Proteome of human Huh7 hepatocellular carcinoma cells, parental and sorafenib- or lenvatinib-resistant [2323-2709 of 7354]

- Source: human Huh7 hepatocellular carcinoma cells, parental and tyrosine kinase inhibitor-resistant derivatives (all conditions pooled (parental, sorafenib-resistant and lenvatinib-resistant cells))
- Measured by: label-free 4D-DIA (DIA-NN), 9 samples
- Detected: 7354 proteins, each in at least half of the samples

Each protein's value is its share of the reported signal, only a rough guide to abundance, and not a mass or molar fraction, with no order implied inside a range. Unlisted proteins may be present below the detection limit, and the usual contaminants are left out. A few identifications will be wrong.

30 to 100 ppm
- ABHD14B Putative protein-lysine deacylase ABHD14B
- ABLIM3 Actin-binding LIM protein 3
- ABT1 Activator of basal transcription 1
- ACOT7 Cytosolic acyl coenzyme A thioester hydrolase
- ACSS3 Acyl-CoA synthetase short-chain family member 3, mitochondrial
- ACTR6 Actin-related protein 6
- ADAM17 Disintegrin and metalloproteinase domain-containing protein 17
- ADD3 Gamma-adducin
- AGPAT1 1-acyl-sn-glycerol-3-phosphate acyltransferase alpha
- AGRN Agrin
- AHSA1 Activator of 90 kDa heat shock protein ATPase homolog 1
- ALDH16A1 Aldehyde dehydrogenase family 16 member A1
- ALDH6A1 Methylmalonate-semialdehyde/malonate-semialdehyde dehydrogenase [acylating], mitochondrial
- ANK3 Ankyrin-3
- ANLN Anillin
- ANO6 Anoctamin-6
- ANXA13 Annexin A13
- ANXA9 Annexin A9
- AP2S1 AP-2 complex subunit sigma
- AP3D1 AP-3 complex subunit delta-1
- APLP2 Amyloid beta precursor like protein 2
- APRT Adenine phosphoribosyltransferase
- ARMC1 Armadillo repeat-containing protein 1
- ARPC1A Actin-related protein 2/3 complex subunit 1A
- ARPC5L Actin-related protein 2/3 complex subunit 5-like protein
- ARSA Arylsulfatase A
- ASH2L Set1/Ash2 histone methyltransferase complex subunit ASH2
- ASNS Asparagine synthetase [glutamine-hydrolyzing]
- ATF7IP Activating transcription factor 7-interacting protein 1
- ATP11B Phospholipid-transporting ATPase IF
- ATP2C1 Calcium-transporting ATPase type 2C member 1
- ATP6V1C1 V-type proton ATPase subunit C 1
- ATP6V1D V-type proton ATPase subunit D
- ATP6V1H V-type proton ATPase subunit H
- ATRN Attractin
- ATXN2 Ataxin-2
- BABAM2 BRISC and BRCA1-A complex member 2
- BACC1 BPTF-associated chromatin complex component 1
- BAG3 BAG family molecular chaperone regulator 3
- BAIAP2L1 BAR/IMD domain-containing adapter protein 2-like 1
- BCKDK Branched-chain alpha-ketoacid dehydrogenase kinase
- BCL2L1 Bcl-2-like protein 1
- BMS1 Ribosome biogenesis protein BMS1 homolog
- BPNT2 Golgi-resident adenosine 3',5'-bisphosphate 3'-phosphatase
- BPTF Nucleosome-remodeling factor subunit BPTF
- BRD1 Bromodomain-containing protein 1
- C11orf54 Ester hydrolase C11orf54
- C2orf72 Uncharacterized protein C2orf72
- C4BPA C4b-binding protein alpha chain
- CAD Multifunctional protein CAD
- CD1E T-cell surface glycoprotein CD1e, membrane-associated
- CD58 Lymphocyte function-associated antigen 3
- CD81 CD81 antigen
- CDC42EP1 Cdc42 effector protein 1
- CDK1 Cyclin-dependent kinase 1
- CDK11B Cyclin-dependent kinase 11B
- CDK7 Cyclin-dependent kinase 7
- CEBPA CCAAT/enhancer-binding protein alpha
- CEBPB CCAAT/enhancer-binding protein beta
- CEP55 Centrosomal protein of 55 kDa
- CFI Complement factor I
- CHAF1A Chromatin assembly factor 1 subunit A
- CHAF1B Chromatin assembly factor 1 subunit B
- CHAMP1 Chromosome alignment-maintaining phosphoprotein 1
- CHLSN Protein cholesin
- CHMP3 Charged multivesicular body protein 3
- CLIC4 Chloride intracellular channel protein 4
- CNDP2 Cytosolic non-specific dipeptidase
- COA4 Cytochrome c oxidase assembly factor 4 homolog, mitochondrial
- COA7 Cytochrome c oxidase assembly factor 7
- CRNKL1 Crooked neck-like protein 1
- CSTB Cystatin-B
- CSTF1 Cleavage stimulation factor subunit 1
- CTBP1 C-terminal-binding protein 1
- CTDSPL2 CTD small phosphatase-like protein 2
- CTSL Procathepsin L
- CYBA Cytochrome b-245 light chain
- DCTN3 Dynactin subunit 3
- DDA1 DET1- and DDB1-associated protein 1
- DDT D-dopachrome decarboxylase
- DDX31 ATP-dependent DNA helicase DDX31
- DEGS1 Sphingolipid delta(4)-desaturase DES1
- DERL1 Derlin-1
- DGUOK Deoxyguanosine kinase, mitochondrial
- DHODH Dihydroorotate dehydrogenase (quinone), mitochondrial
- DHRS4 Dehydrogenase/reductase SDR family member 4
- DIAPH1 Protein diaphanous homolog 1
- DLG1 Disks large homolog 1
- DLGAP4 Disks large-associated protein 4
- DNAJC13 DnaJ homolog subfamily C member 13
- DPF2 Zinc finger protein ubi-d4
- DPYSL2 Dihydropyrimidinase like 2
- DST Dystonin
- DTX3L E3 ubiquitin-protein ligase DTX3L
- ECHDC1 Ethylmalonyl-CoA decarboxylase
- ECSIT Evolutionarily conserved signaling intermediate in Toll pathway, mitochondrial
- EED Polycomb protein EED
- EHBP1 EH domain-binding protein 1
- EHD4 EH domain-containing protein 4
- EIF2B5 Translation initiation factor eIF2B subunit epsilon
- EIF3M Eukaryotic translation initiation factor 3 subunit M
- EIF4A2 Eukaryotic initiation factor 4A-II
- ELOVL1 Very long chain fatty acid elongase 1
- EMC6 ER membrane protein complex subunit 6
- EML4 Echinoderm microtubule-associated protein-like 4
- ENPP4 Bis(5'-adenosyl)-triphosphatase ENPP4
- EPB41 Protein 4.1
- EPN1 Epsin-1
- ERBIN Erbin
- ERCC3 General transcription and DNA repair factor IIH helicase/translocase subunit XPB
- ERMP1 Endoplasmic reticulum metallopeptidase 1
- ESD S-formylglutathione hydrolase
- EXOSC5 Exosome complex component RRP46
- FAM177A1 Protein FAM177A1
- FAM98B Protein FAM98B
- FARP1 FERM, ARHGEF and pleckstrin domain-containing protein 1
- FARSA Phenylalanine--tRNA ligase alpha subunit
- FASTKD5 FAST kinase domain-containing protein 5, mitochondrial
- FGL1 Fibrinogen-like protein 1
- FKBP3 Peptidyl-prolyl cis-trans isomerase FKBP3
- FKBP5 Peptidyl-prolyl cis-trans isomerase FKBP5
- FMNL2 Formin-like protein 2
- FRK Tyrosine-protein kinase FRK
- GALM Galactose mutarotase
- GATB Glutamyl-tRNA(Gln) amidotransferase subunit B, mitochondrial
- GDA Guanine deaminase
- GEMIN5 Gem-associated protein 5
- GGT1 Glutathione hydrolase 1 proenzyme
- GLE1 mRNA export factor GLE1
- GLT8D1 Glycosyltransferase 8 domain-containing protein 1
- GLTPD2 Glycolipid transfer protein domain-containing protein 2
- GMPS GMP synthase [glutamine-hydrolyzing]
- GNAQ Guanine nucleotide-binding protein G(q) subunit alpha
- GNL3L Guanine nucleotide-binding protein-like 3-like protein
- GNPDA1 Glucosamine-6-phosphate deaminase 1
- GOLM1 Golgi membrane protein 1
- GOSR1 Golgi SNAP receptor complex member 1
- GPATCH4 G patch domain-containing protein 4
- GPD1L Glycerol-3-phosphate dehydrogenase 1-like protein
- GPKOW G-patch domain and KOW motifs-containing protein
- GRB2 Growth factor receptor-bound protein 2
- GSPT1 Eukaryotic peptide chain release factor GTP-binding subunit ERF3A
- GTF2F2 General transcription factor IIF subunit 2
- GTF3C2 General transcription factor 3C polypeptide 2
- GTF3C4 General transcription factor 3C polypeptide 4
- GTF3C5 General transcription factor 3C polypeptide 5
- GUK1 Guanylate kinase
- HAGH Hydroxyacylglutathione hydrolase, mitochondrial
- HAT1 Histone acetyltransferase type B catalytic subunit
- HDHD3 Haloacid dehalogenase-like hydrolase domain-containing protein 3
- HECTD1 E3 ubiquitin-protein ligase HECTD1
- HEG1 Protein HEG homolog 1
- HIGD2A HIG1 domain family member 2A, mitochondrial
- HINT3 Adenosine 5'-monophosphoramidase HINT3
- HJURP Holliday junction recognition protein
- HMG20A High mobility group protein 20A
- HMGB3 High mobility group protein B3
- HSCB Iron-sulfur cluster co-chaperone protein HscB
- HTRA2 Serine protease HTRA2, mitochondrial
- IFNGR1 Interferon gamma receptor 1
- IGSF8 Immunoglobulin superfamily member 8
- IMP3 U3 small nucleolar ribonucleoprotein protein IMP3
- INF2 Inverted formin-2
- INSR Insulin receptor
- INTS1 Integrator complex subunit 1
- IQGAP2 Ras GTPase-activating-like protein IQGAP2
- IRGQ Immunity-related GTPase family Q protein
- ISCA1 Iron-sulfur cluster assembly 1 homolog, mitochondrial
- ISY1 Pre-mRNA-splicing factor ISY1 homolog
- ITGB5 Integrin beta-5
- IVD Isovaleryl-CoA dehydrogenase, mitochondrial
- KCT2 Keratinocyte-associated transmembrane protein 2
- KDM1A Lysine-specific histone demethylase 1A
- KIAA0319L Dyslexia-associated protein KIAA0319-like protein
- KIF2A Kinesin-like protein KIF2A
- KIF4A Chromosome-associated kinesin KIF4A
- KLC2 Kinesin light chain 2
- KNTC1 Kinetochore-associated protein 1
- LEMD2 LEM domain-containing protein 2
- LIG3 DNA ligase 3
- LIN7C Protein lin-7 homolog C
- LPIN2 Phosphatidate phosphatase LPIN2
- LRRC1 Leucine-rich repeat-containing protein 1
- LRRFIP1 Leucine-rich repeat flightless-interacting protein 1
- LUC7L3 Luc7-like protein 3
- LYRM2 LYR motif-containing protein 2
- LYRM4 LYR motif-containing protein 4
- MACF1 Microtubule-actin cross-linking factor 1, isoforms 1/2/3/4/5
- MACO1 Macoilin
- MAD1L1 Mitotic spindle assembly checkpoint protein MAD1
- MAN1B1 Endoplasmic reticulum mannosyl-oligosaccharide 1,2-alpha-mannosidase
- MAPK13 Mitogen-activated protein kinase 13
- MARS2 Methionine--tRNA ligase, mitochondrial
- MAT2B Methionine adenosyltransferase 2 subunit beta
- MBD2 Methyl-CpG-binding domain protein 2
- MBNL1 Muscleblind-like protein 1
- MCAT Malonyl-CoA-acyl carrier protein transacylase, mitochondrial
- MDN1 Midasin
- MEPCE 7SK snRNA methylphosphate capping enzyme
- MFAP1 Microfibrillar-associated protein 1
- MIPEP Mitochondrial intermediate peptidase
- MMTAG2 Multiple myeloma tumor-associated protein 2
- MOB4 MOB-like protein phocein
- MORC2 ATPase MORC2
- MOV10 Helicase MOV-10
- MPHOSPH10 U3 small nucleolar ribonucleoprotein protein MPP10
- MRE11 Double-strand break repair protein MRE11
- MRPL14 Large ribosomal subunit protein uL14m
- MRPL16 Large ribosomal subunit protein uL16m
- MRPL2 Large ribosomal subunit protein uL2m
- MRPL35 Large ribosomal subunit protein bL35m
- MRPL50 Large ribosomal subunit protein mL50
- MRPL55 Large ribosomal subunit protein mL55
- MSMO1 Methylsterol monooxygenase 1
- MTPAP Poly(A) RNA polymerase, mitochondrial
- NAALAD2 N-acetylated-alpha-linked acidic dipeptidase 2
- NDUFA12 NADH dehydrogenase [ubiquinone] 1 alpha subcomplex subunit 12
- NDUFA6 NADH dehydrogenase [ubiquinone] 1 alpha subcomplex subunit 6
- NDUFAF1 Complex I intermediate-associated protein 30, mitochondrial
- NELFE Negative elongation factor E
- NMNAT1 Nicotinamide/nicotinic acid mononucleotide adenylyltransferase 1
- NOA1 Nitric oxide-associated protein 1
- NOL12 Nucleolar protein 12
- NOL7 U3 small nucleolar RNA-associated protein NOL7
- NOL8 Nucleolar protein 8
- NOP9 Nucleolar protein 9
- NOSIP Nitric oxide synthase-interacting protein
- NRP1 Neuropilin-1
- NSD2 Histone-lysine N-methyltransferase NSD2
- NSUN4 5-cytosine rRNA methyltransferase NSUN4
- NSUN5 28S rRNA (cytosine-C(5))-methyltransferase
- NTPCR Cancer-related nucleoside-triphosphatase
- NUMB Protein numb homolog
- NUP58 Nucleoporin p58/p45
- OCLN Occludin
- ORC2 Origin recognition complex subunit 2
- OSTM1 Osteopetrosis-associated transmembrane protein 1
- PARN Poly(A)-specific ribonuclease PARN
- PARS2 Probable proline--tRNA ligase, mitochondrial
- PCCA Propionyl-CoA carboxylase alpha chain, mitochondrial
- PCYT1A Choline-phosphate cytidylyltransferase A
- PDCD10 Programmed cell death protein 10
- PDF Peptide deformylase, mitochondrial
- PDK1 [Pyruvate dehydrogenase (acetyl-transferring)] kinase isozyme 1, mitochondrial
- PDS5B Sister chromatid cohesion protein PDS5 homolog B
- PDSS2 All trans-polyprenyl-diphosphate synthase PDSS2
- PDXDC1 Pyridoxal-dependent decarboxylase domain-containing protein 1
- PEG10 Retrotransposon-derived protein PEG10
- PEPD Xaa-Pro dipeptidase
- PEX13 Peroxisomal membrane protein PEX13
- PFDN2 Prefoldin subunit 2
- PGM3 Phosphoacetylglucosamine mutase
- PHLDB2 Pleckstrin homology-like domain family B member 2
- PI4K2A Phosphatidylinositol 4-kinase type 2-alpha
- PI4K2B Phosphatidylinositol 4-kinase type 2-beta
- PIGU GPI-anchor transamidase component PIGU
- PIK3C2A Phosphatidylinositol 4-phosphate 3-kinase C2 domain-containing subunit alpha
- PLBD1 Phospholipase B-like 1
- PLD1 Phospholipase D1
- PLSCR1 Phospholipid scramblase 1
- PMM2 Phosphomannomutase 2
- PNP Purine nucleoside phosphorylase
- POGZ Pogo transposable element with ZNF domain
- POLG2 DNA polymerase subunit gamma-2
- POLR1D DNA-directed RNA polymerases I and III subunit RPAC2
- POLR1F DNA-directed RNA polymerase I subunit RPA43
- POLR2G DNA-directed RNA polymerase II subunit RPB7
- POLR2H DNA-directed RNA polymerases I, II, and III subunit RPABC3
- POP1 Ribonucleases P/MRP protein subunit POP1
- POTEI POTE ankyrin domain family member I
- PPAN Suppressor of SWI4 1 homolog
- PPIL4 Peptidyl-prolyl cis-trans isomerase-like 4
- PPOX Protoporphyrinogen oxidase
- PPP1R7 Protein phosphatase 1 regulatory subunit 7
- PPP3R1 Calcineurin subunit B type 1
- PPP6C Serine/threonine-protein phosphatase 6 catalytic subunit
- PRC1 Protein regulator of cytokinesis 1
- PRCP Lysosomal Pro-X carboxypeptidase
- PRPS1 Ribose-phosphate pyrophosphokinase 1
- PRRC2C Protein PRRC2C
- PTGFRN Prostaglandin F2 receptor negative regulator
- PTGR1 Prostaglandin reductase 1
- PUM1 Pumilio homolog 1
- PUS1 Pseudouridylate synthase 1 homolog
- PYGL Glycogen phosphorylase, liver form
- QTRT1 Queuine tRNA-ribosyltransferase catalytic subunit 1
- RAB24 Ras-related protein Rab-24
- RAB3GAP2 Rab3 GTPase-activating protein non-catalytic subunit
- RACGAP1 Rac GTPase-activating protein 1
- RAI14 Ankycorbin
- RAMAC RNA guanine-N7 methyltransferase activating subunit
- RBM19 Probable RNA-binding protein 19
- RBM47 RNA-binding protein 47
- RBMX RNA-binding motif protein, X chromosome
- RETREG3 Reticulophagy regulator 3
- RFC2 Replication factor C subunit 2
- RFC3 Replication factor C subunit 3
- RHOF Rho-related GTP-binding protein RhoF
- RIDA 2-iminobutanoate/2-iminopropanoate deaminase
- RNMT mRNA cap guanine-N(7) methyltransferase
- RO60 RNA-binding protein RO60
- RSF1 Remodeling and spacing factor 1
- SAR1B Small COPII coat GTPase SAR1B
- SARDH Sarcosine dehydrogenase, mitochondrial
- SBDS Ribosome maturation protein SBDS
- SCAF11 Protein SCAF11
- SCAMP1 Secretory carrier-associated membrane protein 1
- SEC23IP SEC23-interacting protein
- SELENOF Selenoprotein F
- SEPTIN11 Septin-11
- SFN 14-3-3 protein sigma
- SFSWAP Splicing factor, suppressor of white-apricot homolog
- SIN3A Paired amphipathic helix protein Sin3a
- SLC18B1 MFS-type transporter SLC18B1
- SLC25A19 Mitochondrial thiamine pyrophosphate carrier
- SLC2A6 Solute carrier family 2, facilitated glucose transporter member 6
- SLC7A5 Large neutral amino acids transporter small subunit 1
- SMC2 Structural maintenance of chromosomes protein 2
- SMN1 Survival motor neuron protein
- SMS Spermine synthase
- SNX5 Sorting nexin-5
- SOAT1 Sterol O-acyltransferase 1
- SPECC1 Cytospin-B
- SPPL2A Signal peptide peptidase-like 2A
- SPPL2B Signal peptide peptidase-like 2B
- SPR Sepiapterin reductase
- SQLE Squalene monooxygenase
- SRI Sorcin
- SRP19 Signal recognition particle 19 kDa protein
- SRXN1 Sulfiredoxin-1
- ST6GAL1 Beta-galactoside alpha-2,6-sialyltransferase 1
- STAG1 Cohesin subunit SA-1
- STRN3 Striatin-3
- STUB1 E3 ubiquitin-protein ligase CHIP
- STX8 Syntaxin-8
- SUDS3 Sin3 histone deacetylase corepressor complex component SDS3
- SUPT6H Transcription elongation factor SPT6
- SUPV3L1 ATP-dependent RNA helicase SUPV3L1, mitochondrial
- TAP2 ABC-type antigen peptide transporter
- TERF2IP Telomeric repeat-binding factor 2-interacting protein 1
- THEM4 Acyl-coenzyme A thioesterase THEM4
- THOC5 THO complex subunit 5
- TIMM21 Mitochondrial import inner membrane translocase subunit Tim21
- TMEM201 Transmembrane protein 201
- TMEM63A Mechanosensitive cation channel TMEM63A
- TMT1B Thiol S-methyltransferase TMT1B
- TNFRSF10B Tumor necrosis factor receptor superfamily member 10B
- TNRC6B Trinucleotide repeat-containing gene 6B protein
- TOMM6 Mitochondrial import receptor subunit TOM6 homolog
- TOR1A Torsin-1A
- TPP2 Tripeptidyl-peptidase 2
- TRMT112 Multifunctional methyltransferase subunit TRM112-like protein
- TSPAN6 Tetraspanin-6
- TSR1 Pre-rRNA-processing protein TSR1 homolog
- TTC1 Tetratricopeptide repeat protein 1
- TUBG1 Tubulin gamma-1 chain
- TXNDC17 Thioredoxin domain-containing protein 17
- UBE2V2 Ubiquitin-conjugating enzyme E2 variant 2
- UBIAD1 UbiA prenyltransferase domain-containing protein 1
- UCHL3 Ubiquitin carboxyl-terminal hydrolase isozyme L3
- UCHL5 Ubiquitin carboxyl-terminal hydrolase isozyme L5
- UFM1 Ubiquitin-fold modifier 1
- UQCC1 Ubiquinol-cytochrome c reductase complex assembly factor 1
- UQCC3 Ubiquinol-cytochrome-c reductase complex assembly factor 3
- URB2 Unhealthy ribosome biogenesis protein 2 homolog
- USE1 Vesicle transport protein USE1
- USP7 Ubiquitin carboxyl-terminal hydrolase 7
- UTP11 Probable U3 small nucleolar RNA-associated protein 11
- VBP1 Prefoldin subunit 3
- VIRMA Protein virilizer homolog
- VNN2 Pantetheine hydrolase VNN2
- VSNL1 Visinin-like protein 1
- VWA8 von Willebrand factor A domain-containing protein 8
- WBP2 WW domain-binding protein 2
- WDFY2 WD repeat and FYVE domain-containing protein 2
- WDR3 WD repeat-containing protein 3
- WTAP Pre-mRNA-splicing regulator WTAP
- WWP2 NEDD4-like E3 ubiquitin-protein ligase WWP2
- XPO1 Exportin-1
- XRCC1 DNA repair protein XRCC1
- YIPF4 Protein YIPF4
- YIPF6 Protein YIPF6
- ZC3H18 Zinc finger CCCH-type containing 18
- ZC3H7B Zinc finger CCCH domain-containing protein 7B
- ZDHHC5 Palmitoyltransferase ZDHHC5
- ZKSCAN1 Zinc finger protein with KRAB and SCAN domains 1
- ZNF593 Zinc finger protein 593